# Proteins near APEX2-SEC24A at ER exit sites in TECPR2-mutant human 293T cells [1-146 of 292]

SEC24A is one of four cargo-selecting adaptors of the inner COPII coat and binds SEC23. APEX2 fused to SEC24A biotinylates nearby proteins in living cells, and these are compared with the labelling from APEX2 alone. The cells carry a CRISPR-made truncation in TECPR2, the gene mutated in hereditary sensory and autonomic neuropathy 9.

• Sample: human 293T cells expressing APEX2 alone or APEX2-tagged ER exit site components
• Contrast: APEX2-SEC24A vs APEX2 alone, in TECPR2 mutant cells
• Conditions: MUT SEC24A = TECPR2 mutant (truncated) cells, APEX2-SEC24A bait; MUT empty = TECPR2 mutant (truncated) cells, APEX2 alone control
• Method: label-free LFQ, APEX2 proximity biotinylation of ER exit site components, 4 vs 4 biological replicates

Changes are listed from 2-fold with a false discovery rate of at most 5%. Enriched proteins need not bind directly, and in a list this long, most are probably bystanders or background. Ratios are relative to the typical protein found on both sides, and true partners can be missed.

Of 972 proteins compared, 292 were enriched.

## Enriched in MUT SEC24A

| gene | protein name | fold | q |
| --- | --- | --- | --- |
| SEC24A | Protein transport protein Sec24A | 920× | 0.0001 |
| SEC23B | Protein transport protein Sec23B | 600× | 5e-07 |
| SEC23A | Protein transport protein Sec23A | 540× | 3e-07 |
| SEC16A | Protein transport protein Sec16A | 280× | 1e-06 |
| SEC31A | Protein transport protein Sec31A | 230× | 2e-05 |
| MAP1B | Microtubule-associated protein 1B | 86× | 1e-07 |
| SEC23IP | SEC23-interacting protein | 68× | 5e-09 |
| USP9X | Ubiquitin carboxyl-terminal hydrolase 9X | 57× | 1e-06 |
| VCP | Transitional endoplasmic reticulum ATPase | 45× | 0.0007 |
| ATXN2L | Ataxin-2-like protein | 37× | 1e-06 |
| ACTN4 | Alpha-actinin-4 | 33× | 1e-05 |
| IRS2 | Insulin receptor substrate 2 | 30× | 3e-07 |
| FLNB | Filamin-B | 28× | 0.0001 |
| UPF1 | Regulator of nonsense transcripts 1 | 27× | 0.0001 |
| EIF3C/EIF3CL | Eukaryotic translation initiation factor 3 subunit C | 25× | 5e-05 |
| EIF3A | Eukaryotic translation initiation factor 3 subunit A | 25× | 1e-05 |
| CLTC | Clathrin heavy chain 1 | 22× | 3e-07 |
| RANBP2 | E3 SUMO-protein ligase RanBP2 | 22× | 0.0001 |
| SPTAN1 | Spectrin alpha chain, non-erythrocytic 1 | 21× | 5e-07 |
| SEC24B | Protein transport protein Sec24B | 19× | 3e-06 |
| IQGAP1 | Ras GTPase-activating-like protein IQGAP1 | 18× | 8e-06 |
| CKAP5 | Cytoskeleton-associated protein 5 | 17× | 8e-05 |
| SEC24C | Protein transport protein Sec24C | 17× | 7e-05 |
| PRRC2A | Protein PRRC2A | 17× | 7e-05 |
| DYNC1H1 | Cytoplasmic dynein 1 heavy chain 1 | 16× | 1e-05 |
| AFDN | Afadin | 16× | 4e-07 |
| ESYT1 | Extended synaptotagmin-1 | 15× | 4e-06 |
| PRRC2C | Protein PRRC2C | 15× | 7e-06 |
| ANXA7 | Annexin A7 | 14× | 1e-06 |
| EIF4G1 | Eukaryotic translation initiation factor 4 gamma 1 | 14× | 1e-06 |
| BAG2 | BAG family molecular chaperone regulator 2 | 14× | 2e-05 |
| SPTBN1 | Spectrin beta chain, non-erythrocytic 1 | 14× | 0.0006 |
| USO1 | General vesicular transport factor p115 | 13× | 0.0002 |
| EPB41L2 | Band 4.1-like protein 2 | 13× | 6e-06 |
| IRS4 | Insulin receptor substrate 4 | 13× | 3e-05 |
| UBAP2L | Ubiquitin-associated protein 2-like | 12× | 3e-07 |
| ANXA11 | Annexin A11 | 12× | 0.0002 |
| EIF3B | Eukaryotic translation initiation factor 3 subunit B | 12× | 4e-06 |
| HUWE1 | E3 ubiquitin-protein ligase HUWE1 | 11× | 0.0003 |
| ITPR3 | Inositol 1,4,5-trisphosphate-gated calcium channel ITPR3 | 10× | 2e-05 |
| IARS1 | Isoleucine--tRNA ligase, cytoplasmic | 10× | 0.0002 |
| EPB41L3 | Erythrocyte membrane protein band 4.1 like 3 | 10× | 9e-06 |
| EIF4G3 | Eukaryotic translation initiation factor 4 gamma 3 | 9.8× | 5e-05 |
| SPART | Spartin | 9.7× | 3e-06 |
| TLN1 | Talin-1 | 9× | 3e-05 |
| SMN1 | Survival motor neuron protein | 8.9× | 3e-05 |
| FAM120A | Constitutive coactivator of PPAR-gamma-like protein 1 | 8.5× | 3e-05 |
| GOLGB1 | Golgin subfamily B member 1 | 8.5× | 0.0006 |
| ST13/ST13P5/ST13P4 | Hsc70-interacting protein | 8.2× | 0.002 |
| FKBP4 | Peptidyl-prolyl cis-trans isomerase FKBP4 | 8.2× | 3e-07 |
| AIMP2 | Aminoacyl tRNA synthase complex-interacting multifunctional protein 2 | 7.7× | 3e-05 |
| EDC4 | Enhancer of mRNA-decapping protein 4 | 7.6× | 3e-05 |
| EEF1D | Elongation factor 1-delta | 7.4× | 5e-05 |
| CTNND1 | Catenin delta-1 | 7.2× | 5e-05 |
| IPO5 | Importin-5 | 7.2× | 3e-06 |
| CAD | Multifunctional protein CAD | 6.9× | 0.0001 |
| CAPRIN1 | Caprin-1 | 6.8× | 3e-05 |
| RARS1 | Arginine--tRNA ligase, cytoplasmic | 6.8× | 0.0002 |
| EIF3E | Eukaryotic translation initiation factor 3 subunit E | 6.6× | 3e-05 |
| LARS1 | Leucine--tRNA ligase, cytoplasmic | 6.5× | 0.0001 |
| GOLGA2 | Golgin subfamily A member 2 | 6.3× | 0.0002 |
| EIF3I | Eukaryotic translation initiation factor 3 subunit I | 6.3× | 7e-05 |
| GCN1 | Stalled ribosome sensor GCN1 | 6.2× | 1e-05 |
| FHL1 | Four and a half LIM domains protein 1 | 6.2× | 0.0006 |
| IPO7 | Importin-7 | 6.2× | 2e-06 |
| FLNA | Filamin-A | 6× | 4e-07 |
| TRIP12 | E3 ubiquitin-protein ligase TRIP12 | 5.9× | 4e-05 |
| RTN4 | Reticulon-4 | 5.9× | 0.002 |
| EPPK1 | Epiplakin | 5.7× | 2e-06 |
| PSMC4 | 26S proteasome regulatory subunit 6B | 5.7× | 0.0001 |
| RIF1 | Telomere-associated protein RIF1 | 5.6× | 0.0001 |
| SMC2 | Structural maintenance of chromosomes protein 2 | 5.6× | 1e-05 |
| CANX | Calnexin | 5.6× | 0.02 |

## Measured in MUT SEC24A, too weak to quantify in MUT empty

| gene name | protein name | replicates detected |
| --- | --- | --- |
| TFG | Protein TFG | 4/4 |
| AKAP12 | A-kinase anchor protein 12 | 4/4 |
| EIF3L | Eukaryotic translation initiation factor 3 subunit L | 4/4 |
| CEP170 | Centrosomal protein of 170 kDa | 4/4 |
| HGS | Hepatocyte growth factor-regulated tyrosine kinase substrate | 4/4 |
| TJP2 | Tight junction protein 2 | 4/4 |
| EZR | Ezrin | 4/4 |
| AKAP13 | A-kinase anchor protein 13 | 4/4 |
| GIT1 | ARF GTPase-activating protein GIT1 | 4/4 |
| DIAPH1 | Protein diaphanous homolog 1 | 4/4 |
| SPAG9 | C-Jun-amino-terminal kinase-interacting protein 4 | 4/4 |
| USP10 | Ubiquitin carboxyl-terminal hydrolase 10 | 4/4 |
| BIRC6 | Dual E2 ubiquitin-conjugating enzyme/E3 ubiquitin-protein ligase BIRC6 | 4/4 |
| GAPVD1 | GTPase-activating protein and VPS9 domain-containing protein 1 | 4/4 |
| LASP1 | LIM and SH3 domain protein 1 | 4/4 |
| KIF11 | Kinesin-like protein KIF11 | 4/4 |
| RABEP1 | Rab GTPase-binding effector protein 1 | 4/4 |
| UBR4 | E3 ubiquitin-protein ligase UBR4 | 4/4 |
| MAPRE1 | Microtubule-associated protein RP/EB family member 1 | 4/4 |
| AKAP1 | A-kinase anchor protein 1, mitochondrial | 4/4 |
| ITSN2 | Intersectin-2 | 4/4 |
| HECTD1 | E3 ubiquitin-protein ligase HECTD1 | 4/4 |
| MYCBP2 | E3 ubiquitin-protein ligase MYCBP2 | 4/4 |
| STAM | Signal transducing adapter molecule 1 | 4/4 |
| GFAP | Glial fibrillary acidic protein | 4/4 |
| GOLGA3 | Golgin subfamily A member 3 | 4/4 |
| PRRC2B | Protein PRRC2B | 4/4 |
| WNK1 | Serine/threonine-protein kinase WNK1 | 4/4 |
| TTK | Dual specificity protein kinase TTK | 4/4 |
| RAB7A | Ras-related protein Rab-7a | 4/4 |
| CRYBG1 | Beta/gamma crystallin domain-containing protein 1 | 4/4 |
| PPP1R12A | Protein phosphatase 1 regulatory subunit 12A | 4/4 |
| WDR6 | tRNA (34-2'-O)-methyltransferase regulator WDR6 | 4/4 |
| DSG2 | Desmoglein-2 | 4/4 |
| UTRN | Utrophin | 4/4 |
| POLR2A | DNA-directed RNA polymerase II subunit RPB1 | 4/4 |
| ACTN1 | Alpha-actinin-1 | 4/4 |
| GOLGA5 | Golgin subfamily A member 5 | 4/4 |
| CLTA | Clathrin light chain A | 4/4 |
| STAU1 | Double-stranded RNA-binding protein Staufen homolog 1 | 4/4 |
| ZNRD2 | Protein ZNRD2 | 4/4 |
| DHX36 | ATP-dependent DNA/RNA helicase DHX36 | 4/4 |
| UBE2O | (E3-independent) E2 ubiquitin-conjugating enzyme | 4/4 |
| ZYX | Zyxin | 4/4 |
| ANK3 | Ankyrin-3 | 4/4 |
| CAST | Calpastatin | 4/4 |
| TNKS1BP1 | 182 kDa tankyrase-1-binding protein | 4/4 |
| MIA2 | Melanoma inhibitory activity protein 2 | 4/4 |
| LAS1L | Ribosomal biogenesis protein LAS1L | 4/4 |
| SYNGR2 | Synaptogyrin-2 | 4/4 |
| CLASP2 | CLIP-associating protein 1 | 4/4 |
| CAMK2D | Calcium/calmodulin-dependent protein kinase type II subunit delta | 4/4 |
| FAM98A | Protein FAM98A | 4/4 |
| PRKAR2A | cAMP-dependent protein kinase type II-alpha regulatory subunit | 4/4 |
| USP47 | Ubiquitin carboxyl-terminal hydrolase 47 | 4/4 |
| GIGYF2 | GRB10-interacting GYF protein 2 | 4/4 |
| ROCK2 | Rho-associated protein kinase 2 | 4/4 |
| YWHAG | 14-3-3 protein gamma | 4/4 |
| PTPN23 | Tyrosine-protein phosphatase non-receptor type 23 | 4/4 |
| PI4KA | Phosphatidylinositol 4-kinase alpha | 4/4 |
| EPS15L1 | Epidermal growth factor receptor substrate 15-like 1 | 4/4 |
| KLC1 | Kinesin light chain 1 | 4/4 |
| SEC13 | Protein SEC13 homolog | 4/4 |
| LRBA | Lipopolysaccharide-responsive and beige-like anchor protein | 4/4 |
| PRRC1 | Protein PRRC1 | 4/4 |
| TACC3 | Transforming acidic coiled-coil-containing protein 3 | 4/4 |
| ANKHD1 | Ankyrin repeat and KH domain-containing protein 1 | 4/4 |
| RELA | Transcription factor p65 | 4/4 |
| IPO9 | Importin-9 | 4/4 |
| CC2D1A | Coiled-coil and C2 domain-containing protein 1A | 4/4 |
| GDI2 | Rab GDP dissociation inhibitor beta | 4/4 |
| SPTLC1 | Serine palmitoyltransferase 1 | 4/4 |
| HMOX2 | Heme oxygenase 2 | 4/4 |

SEC23A and SEC23B, the direct partners of SEC24, are among the most enriched proteins, followed by SEC16A, SEC31A and, further down, SEC24B and SEC24C. The ER chaperone calnexin is modestly enriched, consistent with a bait sitting at the ER membrane.